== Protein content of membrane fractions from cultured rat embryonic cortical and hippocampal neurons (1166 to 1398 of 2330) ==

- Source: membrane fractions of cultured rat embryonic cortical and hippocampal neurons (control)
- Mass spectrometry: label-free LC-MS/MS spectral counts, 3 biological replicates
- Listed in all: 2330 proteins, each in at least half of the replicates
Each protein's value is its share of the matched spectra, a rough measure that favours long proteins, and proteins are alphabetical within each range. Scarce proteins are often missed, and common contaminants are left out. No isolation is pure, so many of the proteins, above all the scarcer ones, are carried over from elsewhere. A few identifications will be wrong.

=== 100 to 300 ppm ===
{"Gene name": "Abcd3", "Description": "ATP-binding cassette sub-family D member 3", "Annotated in": "peroxisome"}
{"Gene name": "Acot2", "Description": "Acyl-coenzyme A thioesterase 2, mitochondrial", "Annotated in": "mitochondrion"}
{"Gene name": "Acp1", "Description": "Low molecular weight phosphotyrosine protein phosphatase", "Annotated in": "cytoplasm"}
{"Gene name": "ACTL6B", "Description": "Actin-like protein 6B", "Annotated in": "nucleus"}
{"Gene name": "Acy1a", "Description": "Aminoacylase-1A", "Annotated in": "cytoplasm"}
{"Gene name": "ADCY3", "Description": "Adenylate cyclase type 3", "Annotated in": "cell membrane and cytoplasm"}
{"Gene name": "Adgrg1", "Description": "Adhesion G-protein coupled receptor G1", "Annotated in": "cell membrane and secreted"}
{"Gene name": "Aldh3a2", "Description": "Aldehyde dehydrogenase family 3 member A2", "Annotated in": "microsome membrane and endoplasmic reticulum"}
{"Gene name": "Ankh", "Description": "Mineralization regulator ANKH", "Annotated in": "cell membrane"}
{"Gene name": "Anks1b", "Description": "Ankyrin repeat and sterile alpha motif domain-containing protein 1B", "Annotated in": "cytoplasm and nucleus"}
{"Gene name": "ANXA1", "Description": "Annexin A1", "Annotated in": "nucleus and cytoplasm"}
{"Gene name": "Arf4", "Description": "ADP-ribosylation factor 4", "Annotated in": "Golgi and membrane"}
{"Gene name": "Arhgap44", "Description": "Rho GTPase-activating protein 44", "Annotated in": "cell projection and dendritic spine"}
{"Gene name": "ARL1", "Description": "ADP-ribosylation factor-like protein 1", "Annotated in": "Golgi and membrane"}
{"Gene name": "Arpc5l", "Description": "Actin-related protein 2/3 complex subunit 5-like protein", "Annotated in": "cytoplasm and cytoskeleton"}
{"Gene name": "Arvcf", "Description": "Splicing regulator ARVCF", "Annotated in": "cell junction and adherens junction"}
{"Gene name": "Atad1", "Description": "Outer mitochondrial transmembrane helix translocase", "Annotated in": "mitochondrion and peroxisome"}
{"Gene name": "Atg3", "Description": "Ubiquitin-like-conjugating enzyme ATG3", "Annotated in": "cytoplasm"}
{"Gene name": "Atg7", "Description": "Ubiquitin-like modifier-activating enzyme ATG7", "Annotated in": "cytoplasm and preautophagosomal structure"}
{"Gene name": "Atp6ap1", "Description": "V-type proton ATPase subunit S1", "Annotated in": "endoplasmic reticulum and cytoplasmic vesicle"}
{"Gene name": "Atrn", "Description": "Attractin", "Annotated in": "cell membrane and secreted"}
{"Gene name": "Bace1", "Description": "Beta-secretase 1", "Annotated in": "cell membrane and Golgi"}
{"Gene name": "Bag5", "Description": "BAG family molecular chaperone regulator 5", "Annotated in": ""}
{"Gene name": "Bcr", "Description": "Breakpoint cluster region protein", "Annotated in": "postsynaptic density and cell projection"}
{"Gene name": "Bpnt2", "Description": "Golgi-resident adenosine 3',5'-bisphosphate 3'-phosphatase", "Annotated in": "Golgi"}
{"Gene name": "Btbd8", "Description": "BTB/POZ domain-containing protein 8", "Annotated in": "cell projection and axon"}
{"Gene name": "CACNB3", "Description": "Voltage-dependent L-type calcium channel subunit beta-3", "Annotated in": "cytoplasm"}
{"Gene name": "Cadm1", "Description": "Cell adhesion molecule 1", "Annotated in": "cell membrane and synapse"}
{"Gene name": "CALB2", "Description": "Calretinin", "Annotated in": "synapse and cell projection"}
{"Gene name": "Camk2g", "Description": "Calcium/calmodulin-dependent protein kinase type II subunit gamma", "Annotated in": "sarcoplasmic reticulum membrane"}
{"Gene name": "Camk4", "Description": "Calcium/calmodulin-dependent protein kinase type IV", "Annotated in": "cytoplasm and nucleus"}
{"Gene name": "Camsap2", "Description": "Calmodulin-regulated spectrin-associated protein 2", "Annotated in": "cytoplasm and cytoskeleton"}
{"Gene name": "Ccdc51", "Description": "Mitochondrial potassium channel", "Annotated in": "mitochondrion"}
{"Gene name": "Cd47", "Description": "Leukocyte surface antigen CD47", "Annotated in": "cell membrane"}
{"Gene name": "Cds1", "Description": "Phosphatidate cytidylyltransferase 1", "Annotated in": "endoplasmic reticulum"}
{"Gene name": "Celf1", "Description": "CUGBP Elav-like family member 1", "Annotated in": "nucleus and cytoplasm"}
{"Gene name": "CLCN3", "Description": "H(+)/Cl(-) exchange transporter 3", "Annotated in": "early endosome membrane and late endosome membrane"}
{"Gene name": "CLPX", "Description": "ATP-dependent clpX-like chaperone, mitochondrial", "Annotated in": "mitochondrion"}
{"Gene name": "Clta", "Description": "Clathrin light chain A", "Annotated in": "cytoplasmic vesicle membrane and membrane"}
{"Gene name": "Cntfr", "Description": "Ciliary neurotrophic factor receptor subunit alpha", "Annotated in": "cell membrane"}
{"Gene name": "Comt", "Description": "Catechol O-methyltransferase", "Annotated in": "cytoplasm and cell membrane"}
{"Gene name": "Coq5", "Description": "2-methoxy-6-polyprenyl-1,4-benzoquinol methylase, mitochondrial", "Annotated in": "mitochondrion"}
{"Gene name": "Cox5a", "Description": "Cytochrome c oxidase subunit 5A, mitochondrial", "Annotated in": "mitochondrion"}
{"Gene name": "Cpt1c", "Description": "Palmitoyl thioesterase CPT1C", "Annotated in": "synapse and cell projection"}
{"Gene name": "CRKL", "Description": "Crk-like protein", "Annotated in": ""}
{"Gene name": "Cspg5", "Description": "Chondroitin sulfate proteoglycan 5", "Annotated in": "cell membrane and synaptic cell membrane"}
{"Gene name": "Ctps2", "Description": "CTP synthase 2", "Annotated in": ""}
{"Gene name": "Cyb5b", "Description": "Cytochrome b5 type B", "Annotated in": "mitochondrion"}
{"Gene name": "Cyp51a1", "Description": "Lanosterol 14-alpha demethylase", "Annotated in": "endoplasmic reticulum and microsome membrane"}
{"Gene name": "D2hgdh", "Description": "D-2-hydroxyglutarate dehydrogenase, mitochondrial", "Annotated in": "mitochondrion"}
{"Gene name": "DDB1", "Description": "DNA damage-binding protein 1", "Annotated in": "cytoplasm and nucleus"}
{"Gene name": "Dhcr24", "Description": "Delta(24)-sterol reductase", "Annotated in": "endoplasmic reticulum and Golgi"}
{"Gene name": "Diaph1", "Description": "Protein diaphanous homolog 1", "Annotated in": "cell membrane and cell projection"}
{"Gene name": "Dnajb6", "Description": "DnaJ homolog subfamily B member 6", "Annotated in": "cytoplasm and perinuclear region"}
{"Gene name": "Dnajc10", "Description": "DnaJ homolog subfamily C member 10", "Annotated in": "endoplasmic reticulum"}
{"Gene name": "Dnm2", "Description": "Dynamin-2", "Annotated in": "cytoplasm and cytoskeleton"}
{"Gene name": "Ecsit", "Description": "Evolutionarily conserved signaling intermediate in Toll pathway, mitochondrial", "Annotated in": "cytoplasm and nucleus"}
{"Gene name": "EIF2S3", "Description": "Eukaryotic translation initiation factor 2 subunit 3", "Annotated in": "cytoplasm and cytosol"}
{"Gene name": "Eif3j", "Description": "Eukaryotic translation initiation factor 3 subunit J", "Annotated in": "cytoplasm"}
{"Gene name": "Eif4e", "Description": "Eukaryotic translation initiation factor 4E", "Annotated in": "cytoplasm and p-body"}
{"Gene name": "Eif5", "Description": "Eukaryotic translation initiation factor 5", "Annotated in": "cytoplasm"}
{"Gene name": "Emc8", "Description": "ER membrane protein complex subunit 8", "Annotated in": "endoplasmic reticulum"}
{"Gene name": "EML1", "Description": "Echinoderm microtubule-associated protein-like 1", "Annotated in": "cytoplasm and perinuclear region"}
{"Gene name": "Eml2", "Description": "Echinoderm microtubule-associated protein-like 2", "Annotated in": "cytoplasm and cytoskeleton"}
{"Gene name": "Enoph1", "Description": "Enolase-phosphatase E1", "Annotated in": "cytoplasm and nucleus"}
{"Gene name": "Epdr1", "Description": "Mammalian ependymin-related protein 1", "Annotated in": "lysosome and secreted"}
{"Gene name": "Evl", "Description": "Ena/VASP-like protein", "Annotated in": "cytoplasm and cytoskeleton"}
{"Gene name": "Fabp7", "Description": "Fatty acid-binding protein, brain", "Annotated in": "cytoplasm"}
{"Gene name": "Fahd1", "Description": "Oxaloacetate tautomerase FAHD1, mitochondrial", "Annotated in": "mitochondrion and cytoplasm"}
{"Gene name": "Farsa", "Description": "Phenylalanine--tRNA ligase alpha subunit", "Annotated in": "cytoplasm"}
{"Gene name": "Fbxl16", "Description": "F-box/LRR-repeat protein 16", "Annotated in": ""}
{"Gene name": "Fdft1", "Description": "Squalene synthase", "Annotated in": "endoplasmic reticulum"}
{"Gene name": "Fmr1", "Description": "Fragile X messenger ribonucleoprotein 1", "Annotated in": "nucleus and nucleolus"}
{"Gene name": "Frrs1l", "Description": "DOMON domain-containing protein FRRS1L", "Annotated in": "cell membrane and synapse"}
{"Gene name": "Fuca1", "Description": "Tissue alpha-L-fucosidase", "Annotated in": "lysosome"}
{"Gene name": "GABARAPL2", "Description": "Gamma-aminobutyric acid receptor-associated protein-like 2", "Annotated in": "cytoplasmic vesicle and autophagosome"}
{"Gene name": "Galns", "Description": "N-acetylgalactosamine-6-sulfatase", "Annotated in": "lysosome"}
{"Gene name": "Gipc1", "Description": "PDZ domain-containing protein GIPC1", "Annotated in": "cytoplasm and membrane"}
{"Gene name": "Gk", "Description": "Glycerol kinase", "Annotated in": "mitochondrion and nucleus"}
{"Gene name": "Glrx2", "Description": "Glutaredoxin-2, mitochondrial", "Annotated in": "mitochondrion and nucleus"}
{"Gene name": "Gmfb", "Description": "Glia maturation factor beta", "Annotated in": ""}
{"Gene name": "GMPS", "Description": "GMP synthase [glutamine-hydrolyzing]", "Annotated in": "cytoplasm and cytosol"}
{"Gene name": "Golga2", "Description": "Golgin subfamily A member 2", "Annotated in": "Golgi and endoplasmic reticulum"}
{"Gene name": "Gpc1", "Description": "Glypican-1", "Annotated in": "cell membrane and endosome"}
{"Gene name": "Gria4", "Description": "Glutamate receptor 4", "Annotated in": "cell membrane and postsynaptic cell membrane"}
{"Gene name": "Grm3", "Description": "Metabotropic glutamate receptor 3", "Annotated in": "cell membrane"}
{"Gene name": "Grm5", "Description": "Metabotropic glutamate receptor 5", "Annotated in": "cell membrane"}
{"Gene name": "Gstm1", "Description": "Glutathione S-transferase Mu 1", "Annotated in": "cytoplasm"}
{"Gene name": "H1-0", "Description": "Histone H1.0", "Annotated in": "nucleus and chromosome"}
{"Gene name": "H2AZ1/H2AZ2", "Description": "Histone H2A.Z", "Annotated in": "nucleus and chromosome"}
{"Gene name": "HDLBP", "Description": "Vigilin", "Annotated in": "cytoplasm and nucleus"}
{"Gene name": "Hnrnpc", "Description": "Heterogeneous nuclear ribonucleoprotein C", "Annotated in": "nucleus"}
{"Gene name": "Inpp5a", "Description": "Inositol polyphosphate-5-phosphatase A", "Annotated in": "cell membrane and cell projection"}
{"Gene name": "Isoc1", "Description": "Isochorismatase domain-containing protein 1", "Annotated in": ""}
{"Gene name": "Itm2b", "Description": "Integral membrane protein 2B", "Annotated in": "Golgi and cell membrane"}
{"Gene name": "Kpna1", "Description": "Importin subunit alpha-5", "Annotated in": "cytoplasm and nucleus"}
{"Gene name": "Llgl1", "Description": "Lethal(2) giant larvae protein homolog 1", "Annotated in": "early endosome membrane and Golgi"}
{"Gene name": "Lman1", "Description": "Protein ERGIC-53", "Annotated in": "endoplasmic reticulum and Golgi"}
{"Gene name": "Lrfn4", "Description": "Leucine-rich repeat and fibronectin type-III domain-containing protein 4", "Annotated in": "membrane"}
{"Gene name": "Lrrc73", "Description": "Leucine-rich repeat-containing protein 73", "Annotated in": ""}
{"Gene name": "Lta4h", "Description": "Leukotriene A-4 hydrolase", "Annotated in": "cytoplasm"}
{"Gene name": "MAGOH", "Description": "Protein mago nashi homolog", "Annotated in": "nucleus and cytoplasm"}
{"Gene name": "Man2c1", "Description": "Alpha-mannosidase 2C1", "Annotated in": "cytoplasm"}
{"Gene name": "Manf", "Description": "Mesencephalic astrocyte-derived neurotrophic factor", "Annotated in": "secreted and endoplasmic reticulum"}
{"Gene name": "Mapk10", "Description": "Mitogen-activated protein kinase 10", "Annotated in": "cytoplasm and membrane"}
{"Gene name": "Mccc1", "Description": "Methylcrotonoyl-CoA carboxylase subunit alpha, mitochondrial", "Annotated in": "mitochondrion"}
{"Gene name": "Me1", "Description": "NADP-dependent malic enzyme", "Annotated in": "cytoplasm"}
{"Gene name": "Mecp2", "Description": "Methyl-CpG-binding protein 2", "Annotated in": "nucleus"}
{"Gene name": "Mesd", "Description": "LRP chaperone MESD", "Annotated in": "endoplasmic reticulum"}
{"Gene name": "Mest", "Description": "Mesoderm-specific transcript protein", "Annotated in": "endoplasmic reticulum"}
{"Gene name": "Mgll", "Description": "Monoglyceride lipase", "Annotated in": "cytoplasm and cytosol"}
{"Gene name": "Mpi", "Description": "Mannose-6-phosphate isomerase", "Annotated in": "cytoplasm"}
{"Gene name": "Mrpl16", "Description": "Large ribosomal subunit protein uL16m", "Annotated in": "mitochondrion"}
{"Gene name": "Mtpn", "Description": "Myotrophin", "Annotated in": "cytoplasm and nucleus"}
{"Gene name": "Mvk", "Description": "Mevalonate kinase", "Annotated in": "cytoplasm and peroxisome"}
{"Gene name": "Myo5a", "Description": "Unconventional myosin-Va", "Annotated in": ""}
{"Gene name": "NAE1", "Description": "NEDD8-activating enzyme E1 regulatory subunit", "Annotated in": "cell membrane"}
{"Gene name": "Nit2", "Description": "Omega-amidase NIT2", "Annotated in": "cytoplasm"}
{"Gene name": "Nop58", "Description": "Nucleolar protein 58", "Annotated in": "nucleus and nucleolus"}
{"Gene name": "Ntrk3", "Description": "NT-3 growth factor receptor", "Annotated in": "membrane"}
{"Gene name": "Nudt2", "Description": "Bis(5'-nucleosyl)-tetraphosphatase [asymmetrical]", "Annotated in": ""}
{"Gene name": "NUDT21", "Description": "Cleavage and polyadenylation specificity factor subunit 5", "Annotated in": "nucleus and cytoplasm"}
{"Gene name": "Nudt3", "Description": "Diphosphoinositol polyphosphate phosphohydrolase 1", "Annotated in": "cytoplasm and nucleus"}
{"Gene name": "Nup155", "Description": "Nuclear pore complex protein Nup155", "Annotated in": "nucleus and nuclear pore complex"}
{"Gene name": "Nup93", "Description": "Nuclear pore complex protein Nup93", "Annotated in": "nucleus and nuclear pore complex"}
{"Gene name": "NUTF2", "Description": "Nuclear transport factor 2", "Annotated in": "cytoplasm and cytosol"}
{"Gene name": "Ociad1", "Description": "OCIA domain-containing protein 1", "Annotated in": "endosome"}
{"Gene name": "Ogfr", "Description": "Opioid growth factor receptor", "Annotated in": "cytoplasm and nucleus"}
{"Gene name": "Pacc1", "Description": "Proton-activated chloride channel", "Annotated in": "cell membrane"}
{"Gene name": "Pak5", "Description": "Serine/threonine-protein kinase PAK 5", "Annotated in": "mitochondrion and cytoplasm"}
{"Gene name": "Pdcd10", "Description": "Programmed cell death protein 10", "Annotated in": "cytoplasm and Golgi"}
{"Gene name": "Pdpk1", "Description": "3-phosphoinositide-dependent protein kinase 1", "Annotated in": "cytoplasm and nucleus"}
{"Gene name": "Pelp1", "Description": "Proline-, glutamic acid- and leucine-rich protein 1", "Annotated in": "nucleus and nucleolus"}
{"Gene name": "Pex5l", "Description": "PEX5-related protein", "Annotated in": "cytoplasm and membrane"}
{"Gene name": "Pik3r4", "Description": "Phosphoinositide 3-kinase regulatory subunit 4", "Annotated in": "late endosome and cytoplasmic vesicle"}
{"Gene name": "Pip5k1c", "Description": "Phosphatidylinositol 4-phosphate 5-kinase type-1 gamma", "Annotated in": "cell membrane and endomembrane system"}
{"Gene name": "PITPNB", "Description": "Phosphatidylinositol transfer protein beta isoform", "Annotated in": "Golgi and endoplasmic reticulum"}
{"Gene name": "Plcg1", "Description": "1-phosphatidylinositol 4,5-bisphosphate phosphodiesterase gamma-1", "Annotated in": "cell projection and lamellipodium"}
{"Gene name": "Pls3", "Description": "Plastin-3", "Annotated in": "cytoplasm"}
{"Gene name": "Pmpcb", "Description": "Mitochondrial-processing peptidase subunit beta", "Annotated in": "mitochondrion"}
{"Gene name": "Ppm1b", "Description": "Protein phosphatase 1B", "Annotated in": "cytoplasm and cytosol"}
{"Gene name": "Ppp1cc", "Description": "Serine/threonine-protein phosphatase PP1-gamma catalytic subunit", "Annotated in": "cytoplasm and nucleus"}
{"Gene name": "Preb", "Description": "Guanine nucleotide-exchange factor SEC12", "Annotated in": "endoplasmic reticulum and nucleus"}
{"Gene name": "PRKACA", "Description": "cAMP-dependent protein kinase catalytic subunit alpha", "Annotated in": "cytoplasm and cell membrane"}
{"Gene name": "Prkar1b", "Description": "cAMP-dependent protein kinase type I-beta regulatory subunit", "Annotated in": "cell membrane"}
{"Gene name": "Prpf6", "Description": "Pre-mRNA-processing factor 6", "Annotated in": "nucleus and nucleoplasm"}
{"Gene name": "Prxl2a", "Description": "Peroxiredoxin-like 2A", "Annotated in": "cytoplasm and secreted"}
{"Gene name": "Prxl2b", "Description": "Prostamide/prostaglandin F synthase", "Annotated in": "cytoplasm and cytosol"}
{"Gene name": "Psmb6", "Description": "Proteasome subunit beta type-6", "Annotated in": "cytoplasm and nucleus"}
{"Gene name": "Psme1", "Description": "Proteasome activator complex subunit 1", "Annotated in": ""}
{"Gene name": "Ptk2", "Description": "Focal adhesion kinase 1", "Annotated in": "cell junction and focal adhesion"}
{"Gene name": "PTPRN", "Description": "Receptor-type tyrosine-protein phosphatase-like N", "Annotated in": "membrane and cytoplasmic vesicle"}
{"Gene name": "Q6MG12", "Description": "Uncharacterized protein C6orf136 homolog", "Annotated in": ""}
{"Gene name": "Rab27b", "Description": "Ras-related protein Rab-27B", "Annotated in": "membrane and late endosome"}
{"Gene name": "Rab4a", "Description": "Ras-related protein Rab-4A", "Annotated in": "membrane and cytoplasm"}
{"Gene name": "Rabep1", "Description": "Rab GTPase-binding effector protein 1", "Annotated in": "cytoplasm and early endosome"}
{"Gene name": "Ralgapa1", "Description": "Ral GTPase-activating protein subunit alpha-1", "Annotated in": "cytoplasm and nucleus"}
{"Gene name": "RAP2B", "Description": "Ras-related protein Rap-2b", "Annotated in": "recycling endosome membrane"}
{"Gene name": "Rasa3", "Description": "Ras GTPase-activating protein 3", "Annotated in": ""}
{"Gene name": "Rhot2", "Description": "Mitochondrial Rho GTPase 2", "Annotated in": "mitochondrion"}
{"Gene name": "Rmdn3", "Description": "Regulator of microtubule dynamics protein 3", "Annotated in": "mitochondrion and cytoplasm"}
{"Gene name": "RPL19", "Description": "Large ribosomal subunit protein eL19", "Annotated in": "cytoplasm"}
{"Gene name": "Rpl35a", "Description": "Large ribosomal subunit protein eL33", "Annotated in": "cytoplasm"}
{"Gene name": "Rps14", "Description": "Small ribosomal subunit protein uS11", "Annotated in": "cytoplasm and nucleus"}
{"Gene name": "RPS20", "Description": "Small ribosomal subunit protein uS10", "Annotated in": "cytoplasm"}
{"Gene name": "RPS23", "Description": "Small ribosomal subunit protein uS12", "Annotated in": "cytoplasm and cytosol"}
{"Gene name": "RPS24", "Description": "Small ribosomal subunit protein eS24", "Annotated in": "cytoplasm and nucleus"}
{"Gene name": "RPS25", "Description": "Small ribosomal subunit protein eS25", "Annotated in": "cytoplasm"}
{"Gene name": "Ryr2", "Description": "Ryanodine receptor 2", "Annotated in": "sarcoplasmic reticulum membrane"}
{"Gene name": "Sae1", "Description": "SUMO-activating enzyme subunit 1", "Annotated in": "nucleus"}
{"Gene name": "Sarnp", "Description": "SAP domain-containing ribonucleoprotein", "Annotated in": "nucleus"}
{"Gene name": "SCAMP5", "Description": "Secretory carrier-associated membrane protein 5", "Annotated in": "cell membrane and Golgi"}
{"Gene name": "Scg2", "Description": "Secretogranin-2", "Annotated in": "secreted"}
{"Gene name": "Sdcbp", "Description": "Syntenin-1", "Annotated in": "cell junction and focal adhesion"}
{"Gene name": "Sec11c", "Description": "Signal peptidase complex catalytic subunit SEC11C", "Annotated in": "endoplasmic reticulum"}
{"Gene name": "Septin8", "Description": "Septin-8", "Annotated in": "cytoplasm and cytoskeleton"}
{"Gene name": "Serbp1", "Description": "SERPINE1 mRNA-binding protein 1", "Annotated in": "cytoplasm and nucleus"}
{"Gene name": "Sh3kbp1", "Description": "SH3 domain-containing kinase-binding protein 1", "Annotated in": "cytoplasm and cytoskeleton"}
{"Gene name": "Shoc2", "Description": "Leucine-rich repeat protein SHOC-2", "Annotated in": "cytoplasm and nucleus"}
{"Gene name": "Shroom2", "Description": "Protein Shroom2", "Annotated in": "apical cell membrane and cell junction"}
{"Gene name": "Sidt1", "Description": "SID1 transmembrane family member 1", "Annotated in": "membrane"}
{"Gene name": "Slc12a9", "Description": "Solute carrier family 12 member 9", "Annotated in": "cell membrane and lysosome"}
{"Gene name": "Slc16a1", "Description": "Monocarboxylate transporter 1", "Annotated in": "cell membrane and basolateral cell membrane"}
{"Gene name": "Slc22a23", "Description": "Solute carrier family 22 member 23", "Annotated in": "membrane"}
{"Gene name": "Slc24a2", "Description": "Sodium/potassium/calcium exchanger 2", "Annotated in": "cell membrane"}
{"Gene name": "Slc25a51", "Description": "Mitochondrial nicotinamide adenine dinucleotide transporter SLC25A51", "Annotated in": "mitochondrion"}
{"Gene name": "Slc30a1", "Description": "Proton-coupled zinc antiporter SLC30A1", "Annotated in": "cell membrane and basolateral cell membrane"}
{"Gene name": "Slc30a3", "Description": "Probable proton-coupled zinc antiporter SLC30A3", "Annotated in": "cytoplasmic vesicle and secretory vesicle"}
{"Gene name": "Slc4a7", "Description": "Sodium bicarbonate cotransporter 3", "Annotated in": "basolateral cell membrane and apical cell membrane"}
{"Gene name": "Slc7a8", "Description": "Large neutral amino acids transporter small subunit 2", "Annotated in": "cell membrane and basolateral cell membrane"}
{"Gene name": "Smarca4", "Description": "SWI/SNF-related matrix-associated actin-dependent regulator of chromatin subfamily A member 4", "Annotated in": "nucleus"}
{"Gene name": "Sncb", "Description": "Beta-synuclein", "Annotated in": "cytoplasm"}
{"Gene name": "Snx16", "Description": "Sorting nexin-16", "Annotated in": "early endosome membrane and late endosome membrane"}
{"Gene name": "Srprb", "Description": "Signal recognition particle receptor subunit beta", "Annotated in": "endoplasmic reticulum"}
{"Gene name": "Srsf6", "Description": "Serine/arginine-rich splicing factor 6", "Annotated in": "nucleus"}
{"Gene name": "Ssr4", "Description": "Translocon-associated protein subunit delta", "Annotated in": "endoplasmic reticulum"}
{"Gene name": "Strn3", "Description": "Striatin-3", "Annotated in": "cytoplasm and membrane"}
{"Gene name": "Sub1", "Description": "Activated RNA polymerase II transcriptional coactivator p15", "Annotated in": "nucleus"}
{"Gene name": "Synpo", "Description": "Synaptopodin", "Annotated in": "cytoplasm and cytoskeleton"}
{"Gene name": "Synpr", "Description": "Synaptoporin", "Annotated in": "cytoplasmic vesicle and secretory vesicle"}
{"Gene name": "Syt17", "Description": "Synaptotagmin-17", "Annotated in": "membrane"}
{"Gene name": "Tamm41", "Description": "Phosphatidate cytidylyltransferase, mitochondrial", "Annotated in": "mitochondrion"}
{"Gene name": "Tars2", "Description": "Threonine--tRNA ligase, mitochondrial", "Annotated in": "mitochondrion"}
{"Gene name": "Tecpr1", "Description": "Tectonin beta-propeller repeat-containing protein 1", "Annotated in": "cytoplasmic vesicle and autophagosome membrane"}
{"Gene name": "Tfam", "Description": "Transcription factor A, mitochondrial", "Annotated in": "mitochondrion and nucleus"}
{"Gene name": "Them4", "Description": "Acyl-coenzyme A thioesterase THEM4", "Annotated in": "cell membrane and cell projection"}
{"Gene name": "Tm9sf4", "Description": "Transmembrane 9 superfamily member 4", "Annotated in": "membrane and Golgi"}
{"Gene name": "Tmem106b", "Description": "Transmembrane protein 106B", "Annotated in": "late endosome membrane and lysosome"}
{"Gene name": "Tomm20", "Description": "Mitochondrial import receptor subunit TOM20 homolog", "Annotated in": "mitochondrion"}
{"Gene name": "Tomm40l", "Description": "Mitochondrial import receptor subunit TOM40B", "Annotated in": "mitochondrion"}
{"Gene name": "Tpr", "Description": "Nucleoprotein TPR", "Annotated in": "nucleus and nuclear pore complex"}
{"Gene name": "Trappc3", "Description": "Trafficking protein particle complex subunit 3", "Annotated in": "Golgi and endoplasmic reticulum"}
{"Gene name": "Trappc4", "Description": "Trafficking protein particle complex subunit 4", "Annotated in": "postsynaptic cell membrane and Golgi"}
{"Gene name": "Tsc2", "Description": "Tuberin", "Annotated in": "lysosome and cytoplasm"}
{"Gene name": "Tubb2b", "Description": "Tubulin beta-2B chain", "Annotated in": "cytoplasm and cytoskeleton"}
{"Gene name": "Txnrd2", "Description": "Thioredoxin reductase 2, mitochondrial", "Annotated in": "mitochondrion"}
{"Gene name": "Uba3", "Description": "NEDD8-activating enzyme E1 catalytic subunit", "Annotated in": ""}
{"Gene name": "Ube2v2", "Description": "Ubiquitin-conjugating enzyme E2 variant 2", "Annotated in": ""}
{"Gene name": "Ube2z", "Description": "Ubiquitin-conjugating enzyme E2 Z", "Annotated in": "cytoplasm and nucleus"}
{"Gene name": "Ubl4a", "Description": "Ubiquitin-like protein 4A", "Annotated in": "cytoplasm and cytosol"}
{"Gene name": "Uchl3", "Description": "Ubiquitin carboxyl-terminal hydrolase isozyme L3", "Annotated in": "cytoplasm"}
{"Gene name": "Ufl1", "Description": "E3 UFM1-protein ligase 1", "Annotated in": "endoplasmic reticulum and cytoplasm"}
{"Gene name": "Uqcrq", "Description": "Cytochrome b-c1 complex subunit 8", "Annotated in": "mitochondrion"}
{"Gene name": "Usp15", "Description": "Ubiquitin carboxyl-terminal hydrolase 15", "Annotated in": "cytoplasm and nucleus"}
{"Gene name": "Vangl2", "Description": "Vang-like protein 2", "Annotated in": "cell membrane"}
{"Gene name": "Vkorc1l1", "Description": "Vitamin K epoxide reductase complex subunit 1-like protein 1", "Annotated in": "endoplasmic reticulum"}
{"Gene name": "Vps29", "Description": "Vacuolar protein sorting-associated protein 29", "Annotated in": "cytoplasm and membrane"}
{"Gene name": "Vps35l", "Description": "VPS35 endosomal protein-sorting factor-like", "Annotated in": "membrane and endosome"}
{"Gene name": "Wdr26", "Description": "WD repeat-containing protein 26", "Annotated in": "cytoplasm and nucleus"}
{"Gene name": "Wdr77", "Description": "Methylosome protein WDR77", "Annotated in": "nucleus and cytoplasm"}
{"Gene name": "Ybx1", "Description": "Y-box-binding protein 1", "Annotated in": "cytoplasm and nucleus"}
{"Gene name": "Yif1b", "Description": "Protein YIF1B", "Annotated in": "endoplasmic reticulum and Golgi"}
{"Gene name": "Zwint", "Description": "Outer kinetochore KNL1 complex subunit ZWINT", "Annotated in": "nucleus and chromosome"}